**Toxoplasma gondii rhoptry neck protein RON4 (TGGT1_229010)**

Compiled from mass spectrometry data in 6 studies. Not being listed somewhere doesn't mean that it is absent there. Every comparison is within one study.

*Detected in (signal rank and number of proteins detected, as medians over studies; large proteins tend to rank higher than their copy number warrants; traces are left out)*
* tachyzoites: rank 110 of 4400 (3 studies, 96 to 180)
* cultured cells: rank 140 of 2600 (1 study)

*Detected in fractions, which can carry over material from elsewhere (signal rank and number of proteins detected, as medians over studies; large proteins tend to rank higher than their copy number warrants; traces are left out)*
* tachyzoites, cytoskeleton: rank 130 of 980 (1 study)

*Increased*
* cultured human cells; Toxoplasma gondii infection vs uninfected: quantified only in infected (n=6)

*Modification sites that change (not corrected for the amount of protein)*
* S83 phosphorylation (TGGT1_229010): extracellular RH ΔKu80 Toxoplasma gondii tachyzoites harvested from human foreskin fibroblast cultures; RON13 knock-down complemented with wild-type RON13 vs complemented with catalytically dead RON13: 9.4x higher (n=4)